# FAMA-TurboID versus nuclear TurboID proximity labelling in Arabidopsis thaliana seedlings after 30 min of biotin

Five-day-old seedlings of two lines were treated with biotin for 30 minutes. One line expresses the guard-cell transcription factor FAMA fused to the biotin ligase TurboID. The other expresses a nuclear-localised TurboID, and both constructs are driven by the FAMA promoter, which is active only in young guard cells. Biotinylated proteins were purified on streptavidin beads and compared between the two lines to find proteins labelled specifically near FAMA.

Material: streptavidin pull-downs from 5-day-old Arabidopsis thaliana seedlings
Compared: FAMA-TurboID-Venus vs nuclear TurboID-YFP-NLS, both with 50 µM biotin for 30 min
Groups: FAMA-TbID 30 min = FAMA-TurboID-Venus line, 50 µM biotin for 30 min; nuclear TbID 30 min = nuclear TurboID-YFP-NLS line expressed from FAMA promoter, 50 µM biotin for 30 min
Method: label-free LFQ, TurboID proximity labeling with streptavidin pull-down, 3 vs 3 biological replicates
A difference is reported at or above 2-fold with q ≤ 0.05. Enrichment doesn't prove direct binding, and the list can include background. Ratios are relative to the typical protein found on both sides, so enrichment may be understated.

Of 2075 proteins compared, 2 were enriched.

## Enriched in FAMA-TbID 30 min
FAMA – Transcription factor FAMA [Q56YJ8]	630x, q=0.001
PAL2 – Phenylalanine ammonia-lyase 2 [P45724]	2.8x, q=0.03

After this short labelling period, little stands out beyond the FAMA bait, which biotinylates itself. Phenylalanine ammonia-lyase 2 is also enriched.